# KCTD1, BTB/POZ domain-containing protein KCTD1, Homo sapiens

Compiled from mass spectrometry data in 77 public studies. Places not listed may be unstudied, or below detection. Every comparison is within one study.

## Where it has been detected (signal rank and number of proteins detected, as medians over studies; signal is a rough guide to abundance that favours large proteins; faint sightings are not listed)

  skin tumor — no. 1700 of 6500 (1 study)
  Flp-In 293 cells — no. 2400 of 7700 (1 study)
  hCMEC/D3 cells — no. 1800 of 3200 (1 study)
  BT-549 cells — no. 2800 of 7000 (1 study)
  melanoma cells — no. 2900 of 7400 (1 study)
  neurons — no. 3400 of 5800 (1 study)
  KCNR cells — no. 4200 of 8700 (1 study)
  A375 cells — no. 3700 of 6900 (2 studies)
  ovarian tumor — no. 4300 of 8900 (1 study)
  OVCAR-3 cells — no. 4500 of 8700 (2 studies, 2800 to 6100)
  T47D cells — no. 3900 of 6400 (2 studies, 3700 to 4100)
  double-positive cells — no. 3800 of 5800 (1 study)
  neural progenitor cells — no. 4100 of 6700 (2 studies, 3600 to 4600)
  A549 cells — no. 4500 of 8000 (5 studies, 3500 to 5600)
  MDA-MB-231 cells — no. 4300 of 7000 (1 study)
  SH-SY5Y cells — no. 4500 of 7500 (11 studies, middle half 3800 to 4900)
  MCF7 cells — no. 4400 of 7200 (3 studies, 3800 to 5200)
  PANC-1 cells — no. 4800 of 8400 (1 study)
  T-REx-293 cells — no. 5000 of 8900 (1 study)
  A549-ACE2 cells — no. 4200 of 6300 (1 study)
  white matter — no. 4500 of 6900 (1 study)
  HEK293T cells — no. 4900 of 7800 (3 studies, 4200 to 5700)
  MAST109 cells — no. 5200 of 8700 (1 study)
  iPSC-derived neurons — no. 4900 of 7500 (2 studies, 4700 to 5100)
  Mast97 cells — no. 5300 of 8700 (1 study)
  lentoid bodies — no. 5400 of 8700 (1 study)
  glioblastoma cells — no. 5400 of 8700 (2 studies, 4800 to 6100)
  H441 cells — no. 5100 of 7600 (1 study)
  HaCaT cells — no. 5600 of 9000 (2 studies, 5400 to 5800)
  MDA-MB-468 cells — no. 5600 of 8800 (2 studies, 3900 to 7200)
  TT cells — no. 5400 of 8100 (1 study)
  iPSC-derived cardiomyocytes — no. 6500 of 11000 (1 study)
  prefrontal cortex — no. 5700 of 8500 (1 study)
  iPSC-derived macrophages — no. 5900 of 9100 (1 study)
  HEK293 cells — no. 5600 of 8200 (1 study)
  KYSE-270 cells — no. 5700 of 8300 (1 study)
  Merkel cell carcinoma xenograft tumor (Homo sapiens with Mus musculus) — no. 7300 of 11000 (1 study)

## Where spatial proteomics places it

  nucleus — NCI-H1568 cells, NCI-H1975 cells, NCI-H2009 cells, NCI-H727 cells

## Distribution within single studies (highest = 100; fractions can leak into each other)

  ovary cancer cell lines 100, endometrium cancer cell lines 56, esophagus cancer cell lines 55, breast cancer cell lines 38, down to haematopoietic and lymphoid cancer cell lines 17
  CAL-51 cells 100, HCC38 cells 90, HCC1143 cells 56, SUM149PT cells 56, down to MCF7 cells 38
  NALM-16 cells 100, DND-41 cells 72, COG-LL-317 cells 54, PF-382 cells 48, down to 697 cells 10

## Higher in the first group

  embryoid bodies differentiated from human hi12 iPSCs vs human hi12 induced pluripotent stem cells | embryoid bodies vs iPSCs | 7.5-fold (n=3)
  embryoid bodies differentiated from human HS980 embryonic stem cells vs human HS980 embryonic stem cells | embryoid body differentiation vs undifferentiated stem cells | 2.4-fold (n=3)
  human hiPSC-derived Ngn2-induced neurons vs human hiPSCs | Ngn2-induced neurons (18 days) vs hiPSCs | 3.9-fold (n=2)
  H9 human embryonic stem cells differentiating into induced neurons by NGN2 induction | day 6 vs day 0 of neuronal differentiation | 1.4-fold (n=2)
  H9 human embryonic stem cells differentiating into induced neurons by NGN2 induction | day 12 vs day 0 of neuronal differentiation | 1.3-fold (n=2)
  human induced pluripotent stem cells differentiated into keratinocytes in culture | day 17 of differentiation vs day 0 | 2.4-fold (n=5)
  early-stage non-small cell lung cancer tumours | squamous cell carcinoma vs adenocarcinoma | 1.5-fold (n=32)
  early-stage non-small cell lung cancer tumours | large cell neuroendocrine carcinoma vs adenocarcinoma | 2.3-fold (n=10)
  human OCI-Ly18 diffuse large B cell lymphoma cells | DOT1L inhibitor plus EZH2 inhibitor vs DMSO | 2.1-fold (n=4)
  human RC-K8 lymphoma cell clones | ZNF217 knockout vs wild type | 2.2-fold (n=4)
  chromatin fraction of human U2OS cells | H2O2 (20 min) vs untreated | 1.7-fold (n=4)
  chromatin fraction of human U2OS cells | H2O2 (60 min) vs untreated | 2.3-fold (n=4)

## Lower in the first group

  human A375 melanoma cells | riboflavin-deficient vs 1 µM riboflavin medium, 144 h | 1.5-fold (n=5)
  human A549 lung carcinoma cells | cisplatin vs dimethylformamide vehicle | 1.7-fold (n=5)
  human HCT-116 colon cancer cells | CB039 (24 h) vs DMSO | 1.5-fold (n=4)
  human IMR90 lung fibroblasts | replicative senescent vs proliferative cells | 2.6-fold (n=4)
  human iPSC-derived cardiomyocytes | day 60 vs day 5 of maturation, cTnC D65A mutant | quantified only in D65A day 5 (n=3)
  human induced pluripotent stem cells differentiated into keratinocytes in culture | passage 0 vs day 17 of differentiation | 1.6-fold (n=5)
  human KOLF2.1J iPSCs differentiated into neurons in culture | day 7 of neuronal differentiation vs undifferentiated iPSCs | 5.4-fold (n=5)
  human KOLF2.1J iPSCs differentiated into neurons in culture | day 10 of neuronal differentiation vs undifferentiated iPSCs | 5.8-fold (n=5)
  human KOLF2.1J iPSCs differentiated into neurons in culture | day 21 of neuronal differentiation vs undifferentiated iPSCs | 4.4-fold (n=5)
  human Ff-I01 iPSCs differentiated into hepatocyte-like cells in 2D culture | day 4 of differentiation vs day 0 iPSCs | 4.4-fold (n=2)
  human Ff-I01 iPSCs differentiated into hepatocyte-like cells in 2D culture | day 7 of differentiation vs day 0 iPSCs | 3.2-fold (n=3)
  human Ff-I01 iPSCs differentiated into hepatocyte-like cells in 2D culture | day 9 of differentiation vs day 0 iPSCs | 4.6-fold (n=3)
  human Ff-I01 iPSCs differentiated into hepatocyte-like cells in 2D culture | day 11 of differentiation vs day 0 iPSCs | 5.3-fold (n=3); this study has 2 more such comparisons
  human LUHMES cells differentiated towards neurons in culture | day 15 of differentiation vs day 0, wild type | 3.3-fold (n=3)
  human MCF7 breast cancer cells | tamoxifen-resistant (TAMR) vs parental, both serum-starved and unstimulated | 3-fold (n=3)
  human MCF7 breast cancer cells | long-term estrogen deprivation vs parental regular medium | 1.6-fold (n=3)
  human PANC-1 pancreatic cancer cells | RMC-7977 (168 h) vs DMSO | 1.6-fold (n=3)
  human PC3 cells | compound T (48 h) vs DMSO | 2.1-fold (n=3)
  human ReNcell neural stem cells differentiated into neurons | day 3 vs day 0 of neuronal induction, 2D culture | 1.7-fold (n=2)
  human SH-SY5Y neuroblastoma cells | retinoic acid in 10% FBS for 6 days vs undifferentiated | 2-fold (n=3)
  human SH-SY5Y neuroblastoma cells | retinoic acid then retinoic acid plus TPA in 10% FBS for 6 days vs undifferentiated | 2.1-fold (n=3)
  human SH-SY5Y neuroblastoma cells | retinoic acid in 3% FBS for 6 days vs undifferentiated | 2.4-fold (n=3)
  human SH-SY5Y neuroblastoma cells | retinoic acid then retinoic acid plus TPA in 3% FBS for 6 days vs undifferentiated | 1.7-fold (n=3)
  human SH-SY5Y neuroblastoma cells | differentiation for 10 days vs undifferentiated, wild type | 1.9-fold (n=3)

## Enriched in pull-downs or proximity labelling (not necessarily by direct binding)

  RIME pull-downs from human MCF-7 cells | TRIM24 pull-down vs IgG | quantified only in MCF-7 TRIM24 (n=4)

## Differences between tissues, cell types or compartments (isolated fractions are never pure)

  laser-microdissected epithelial cells from human fallopian tube lesions and high-grade serous carcinoma | FOXJ1-positive vs FOXJ1-negative epithelium | 2.2-fold higher (n=25)
  Homo sapiens | hSYN1::dTomato+ neurons vs SOX2::EGFP+ progenitors at day 90 | 2-fold lower (n=3)
  Homo sapiens | hSYN1::dTomato+ neurons vs SOX2::EGFP+ progenitors at day 120 | 1.4-fold lower (n=3)

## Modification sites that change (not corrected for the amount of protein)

  S12 phosphorylation (Q719H9): human cardiac myocytes (HCM) in culture | 10% serum (10 min) vs untreated | 2.1-fold higher (n=4)
  S12 phosphorylation (Q719H9): human pluripotent stem cells differentiating into cerebral organoids | 8 days vs 0 min of differentiation | 1.4-fold higher (n=4)
  S9 phosphorylation (Q719H9): human OVCAR5 ovarian cancer cells | cisplatin for 24 h vs untreated, V5-CT45 cells | 1.9-fold higher (n=4)
  S9 phosphorylation (Q719H9): human pluripotent stem cells differentiating into cerebral organoids | 8 days vs 0 min of differentiation | 1.5-fold higher (n=4)